23687901, K Homology domain-containing protein, Aedes aegypti

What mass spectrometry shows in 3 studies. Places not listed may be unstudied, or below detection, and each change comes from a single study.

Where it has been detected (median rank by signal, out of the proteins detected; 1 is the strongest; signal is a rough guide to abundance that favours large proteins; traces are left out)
* Aag-2 cells (Aedes aegypti with Chikungunya virus) [rank 28 of 1300 (1 study)]
* Aag-2 cells [rank 33 of 1400 (1 study)]
* midgut [rank 320 of 2900 (1 study)]
* testis (Aedes aegypti with Wolbachia pipientis) [rank 380 of 2400 (1 study)]
* embryo (Aedes aegypti with Wolbachia pipientis) [rank 600 of 1000 (1 study)]